**Arabidopsis thaliana zinc knuckle (CCHC-type) family protein (At5g49400)**

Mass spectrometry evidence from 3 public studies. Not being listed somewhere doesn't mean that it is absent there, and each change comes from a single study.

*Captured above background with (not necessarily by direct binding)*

TML-AP-2μ-linker-GFP pull-down vs Col-0 control pull-down [anti-GFP pull-downs from 5-day-old Arabidopsis thaliana seedlings]: 32x (n=3)
ACINUS-TurboID vs TurboID-YFP control [streptavidin pull-downs from 10-day-old Arabidopsis thaliana seedlings]: quantified only in ACINUS-TurboID (n=3)
PININ-TurboID vs TurboID-YFP control [streptavidin pull-downs from 10-day-old Arabidopsis thaliana seedlings]: 4.5x (n=3)
SR45-TurboID vs TurboID-YFP control [streptavidin pull-downs from 10-day-old Arabidopsis thaliana seedlings]: quantified only in SR45-TurboID (n=3)

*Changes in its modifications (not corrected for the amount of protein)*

S146 phosphorylation (AT5G49400): phosphate vs phosphate-starved [Arabidopsis thaliana suspension cell cultures]: 4.8x lower (n=4)
S146 phosphorylation (AT5G49400): phosphate vs phosphite [Arabidopsis thaliana suspension cell cultures]: 8.8x lower (n=3)